Title: Mus musculus Bifunctional 3'-phosphoadenosine 5'-phosphosulfate synthase 1 (Papss1) [Q60967] (entries 1 to 160 of 320)

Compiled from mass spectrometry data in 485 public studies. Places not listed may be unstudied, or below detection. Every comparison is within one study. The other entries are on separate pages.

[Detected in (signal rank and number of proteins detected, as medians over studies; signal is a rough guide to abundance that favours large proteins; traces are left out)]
  large intestine: #450 of 7300 (1 study)
  blood myeloid cells: #580 of 6000 (1 study)
  colon (Mus musculus with Citrobacter rodentium): #530 of 4700 (1 study)
  small intestine: #660 of 6000 (2 studies, 310 to 1000)
  embryo head: #730 of 7400 (1 study)
  nucleus pulposus: #590 of 4300 (1 study)
  neocortex: #710 of 5100 (1 study)
  NIH-3T3 cells: #710 of 4600 (8 studies, middle half 630 to 830)
  spinal cord stem cell cultures: #760 of 4900 (1 study)
  iKras PDAC cells: #780 of 5100 (1 study)
  spinal cord neural stem cells: #830 of 5400 (1 study)
  forebrain excitatory neurons: #850 of 4700 (1 study)
  granulosa cells: #710 of 3200 (1 study)
  cecum: #840 of 4200 (1 study)
  forebrain: #1100 of 7600 (1 study)
  lung tumor-derived cells: #560 of 1800 (1 study)
  embryonic cerebral cortex: #1100 of 6200 (2 studies, 720 to 1400)
  γδT17 cells: #1100 of 6100 (1 study)
  ileum: #870 of 3800 (2 studies, 340 to 1400)
  distal colon: #1100 of 6000 (1 study)
  cortical thymic epithelial cells: #770 of 2900 (1 study)
  glomeruli: #1400 of 9700 (1 study)
  proximal colon: #1100 of 5900 (1 study)
  Hepa 1-6 cells: #1200 of 6100 (2 studies, 750 to 1600)
  LLC cells: #1100 of 5500 (1 study)
  retinal progenitor cells: #1000 of 4700 (1 study)
  lacrimal gland: #580 of 1500 (1 study)
  NCU10K cells: #920 of 3600 (1 study)
  Paneth cells: #1000 of 4600 (1 study)
  kidney glomerulus: #1500 of 8800 (1 study)
  KPK cells: #960 of 3700 (1 study)
  Paneth cells (Mus musculus with Salmonella enterica): #1100 of 4600 (1 study)
  cortical GFP-negative cells: #1000 of 3900 (2 studies, 770 to 1300)
  mIMCD-3 cells: #1200 of 5100 (2 studies)
  C2C12 myoblasts: #690 of 1700 (1 study)
  posterior presomitic mesoderm: #1400 of 7400 (1 study)
  anterior presomitic mesoderm: #1500 of 7500 (1 study)
  small cell lung cancer cells: #1300 of 5700 (1 study)
  C2C12 cells: #1300 of 6100 (2 studies, 1100 to 1500)
  primary myoblasts: #1300 of 6000 (1 study)
  cancer-associated fibroblasts: #1300 of 5500 (1 study)
  neural stem cells: #1100 of 3700 (4 studies, 530 to 1600)
  lung adenocarcinoma cells: #1300 of 5500 (1 study)
  somites: #1500 of 7500 (1 study)
  pancreatic islets: #1400 of 5900 (5 studies, 1100 to 3500)
  cortical neurons (Mus musculus with West Nile virus): #1300 of 4800 (1 study)
  colon epithelium (Mus musculus with Citrobacter rodentium): #1500 of 6300 (1 study)
  B cells: #1500 of 6800 (2 studies, 1400 to 1700)
  lung fibroblasts: #1600 of 7100 (1 study)
  bone marrow inflammatory monocytes: #1500 of 6700 (1 study)
  ovary: #1600 of 6900 (2 studies, 1500 to 1600)
  fetal liver HSPCs: #1200 of 3800 (1 study)
  cortical astrocytes: #1500 of 6500 (1 study)
  microglia: #1500 of 6000 (9 studies, middle half 1300 to 1500)
  podocytes: #1400 of 5500 (2 studies, 910 to 1900)
  MH22a cells: #1500 of 6300 (1 study)
  gastric epithelial cells: #1300 of 4400 (1 study)
  colonic mucus: #760 of 1500 (1 study)
  colon enterocytes: #770 of 1500 (1 study)
  tenocytes: #1600 of 6200 (1 study)
  fibroblasts: #1600 of 6400 (2 studies, 1500 to 1600)
  intestinal crypts: #1300 of 4100 (1 study)
  intestinal organoids: #1400 of 4600 (3 studies, 1200 to 2200)
  cortical neurons: #1500 of 5500 (7 studies, 980 to 3800)
  cortical cultures: #1300 of 4200 (1 study)
  gonadal adipose tissue: #1600 of 6400 (1 study)
  3T3-L1 adipocytes: #1100 of 3000 (1 study)
  B16-F10 cells: #1800 of 7400 (1 study)
  colon epithelial cells: #1400 of 4700 (5 studies, 600 to 1700)
  colon: #1200 of 3300 (12 studies, middle half 1000 to 1300)
  cortical cultures (Mus musculus with Human alphaherpesvirus 1): #1300 of 4100 (1 study)
  N9 microglia: #1700 of 6300 (1 study)
  kidney: #1600 of 5800 (20 studies, middle half 1300 to 2300)
  paw skin: #1800 of 6900 (2 studies, 1600 to 1900)
  intestinal epithelial cells: #1800 of 7300 (1 study)
  embryonic fibroblasts: #1600 of 5500 (23 studies, middle half 1200 to 1900)
  midbrain: #1500 of 5100 (1 study)
  hepatoma cells: #2000 of 8600 (1 study)
  Pfa1 cells: #1400 of 4100 (1 study)
  small intestine epithelium: #1400 of 4200 (2 studies, 1000 to 1800)
  mammary tumor cells: #1100 of 2800 (2 studies, 880 to 1400)
  intestine: #1700 of 6000 (4 studies, 1300 to 2400)
  stomach: #1900 of 7700 (3 studies, 920 to 2800)
  bone marrow-derived macrophages: #1700 of 6200 (8 studies, middle half 1500 to 2200)
  neural progenitor cells: #1500 of 4600 (2 studies, 760 to 2300)
  inhibitory forebrain neurons: #1400 of 3800 (1 study)
  bEnd.3 cells: #1700 of 5300 (2 studies, 1500 to 1800)
  TtT/GF cells: #1000 of 2000 (1 study)
  cortical projection neurons: #870 of 1400 (1 study)
  glomerular endothelial cells: #1500 of 4000 (1 study)
  MPC3 cells: #1200 of 2500 (1 study)
  submandibular gland: #1500 of 3900 (1 study)
  B16 cells: #1800 of 5600 (1 study)
  pericytes: #1700 of 5000 (1 study)
  colon absorptive progenitor cells: #960 of 1600 (1 study)
  spinal cord macrophages: #2200 of 8400 (1 study)
  calvarial osteoblasts: #1700 of 4800 (1 study)
  Ba/F3 cells: #1700 of 4900 (3 studies, 1500 to 1900)
  kidney tubules: #1900 of 6100 (2 studies, 1800 to 2000)
  hematopoietic progenitor cells: #2000 of 6600 (1 study)
  kidney medullary cells: #1600 of 4200 (1 study)
  marginal zone B cells: #1700 of 4900 (1 study)
  splenic marginal zone B cells: #1700 of 4900 (1 study)
  blood progenitor cells: #2200 of 8300 (1 study)
  GT1-7 cells: #1500 of 3700 (1 study)
  pancreatic cancer organoids: #1800 of 5100 (1 study)
  jejunum: #1800 of 5400 (3 studies, 1200 to 2700)
  Pfa1 embryonic fibroblasts: #1300 of 2800 (1 study)
  activated B cells: #2200 of 7800 (2 studies, 1400 to 3000)
  bone marrow monocytes: #1600 of 4100 (1 study)
  head: #1900 of 5800 (1 study)
  alveolar type 2 cells: #1500 of 3700 (1 study)
  forepaw: #1500 of 3500 (1 study)
  neuroblastoma tumor: #2300 of 8200 (2 studies, 1800 to 2800)
  LM3 cells: #1900 of 5800 (1 study)
  sublingual gland: #1600 of 3900 (1 study)
  EpH4 cells: #1100 of 1800 (1 study)
  skin fibroblasts: #1900 of 5400 (1 study)
  liver sinusoidal endothelial cells: #2100 of 6500 (1 study)
  liver endothelial cells: #1700 of 4100 (1 study)
  bone marrow: #2300 of 7600 (2 studies, 1100 to 3500)
  cardiac outflow tract: #2100 of 6200 (1 study)
  colon crypt stem cells: #1100 of 1600 (1 study)
  dentate gyrus granule cell layer: #1600 of 3700 (1 study)
  sciatic nerve: #2200 of 6400 (5 studies, 790 to 3100)
  peritoneal mast cells: #1800 of 4700 (1 study)
  muscle stem cells: #2100 of 5800 (2 studies, 880 to 3300)
  MutuDC cells: #2200 of 6400 (1 study)
  preosteoclasts: #2000 of 5600 (1 study)
  prefrontal cortex: #2100 of 5600 (4 studies, 1500 to 3900)
  epididymal white adipose tissue: #2100 of 5900 (2 studies, 1300 to 2900)
  pancreatic epithelial cells: #2000 of 5400 (1 study)
  glomerulus: #2200 of 6100 (3 studies, 1600 to 2800)
  mast cells: #2200 of 6600 (1 study)
  spermatogonia: #2100 of 5900 (2 studies, 1700 to 2600)
  spermatocytes: #2400 of 7000 (1 study)
  spleen: #2400 of 7000 (10 studies, middle half 2000 to 3300)
  spinal cord: #2100 of 5300 (2 studies, 1100 to 3000)
  AML12 cells: #1800 of 4100 (3 studies, 1700 to 2100)
  alveolar macrophages: #1800 of 4000 (1 study)
  tail tendon: #1400 of 2300 (1 study)
  lung tumor: #2000 of 5000 (2 studies, 980 to 3100)
  MEF cells: #2000 of 5100 (1 study)
  cultured microglia: #2400 of 7000 (1 study)
  IMG microglial cells: #2500 of 7700 (2 studies, 2200 to 2900)
  BMA3.1A7 cells: #2100 of 5500 (1 study)
  back skin: #1700 of 3600 (1 study)
  KP-1 cells: #1700 of 3600 (1 study)
  NSC-34 cells: #2300 of 6300 (1 study)
  pancreas: #2400 of 7000 (3 studies, 1000 to 2600)
  cerebellum: #2300 of 6000 (7 studies, 1200 to 3500)
  mesangial cells: #1800 of 3500 (1 study)
  dorsal root ganglion macrophages: #1300 of 1900 (1 study)
  lymph node T cells: #2500 of 7000 (1 study)
  E0771 cells: #2300 of 6000 (1 study)
  spleen B cells: #2300 of 5900 (2 studies, 2200 to 2400)
  macrophages: #2200 of 5500 (2 studies, 1200 to 3200)
  MIN6 cells: #2800 of 8300 (1 study)
  thymus: #2700 of 7800 (3 studies, 1900 to 3500)
  hippocampal neurons: #2600 of 7300 (2 studies, 2100 to 3100)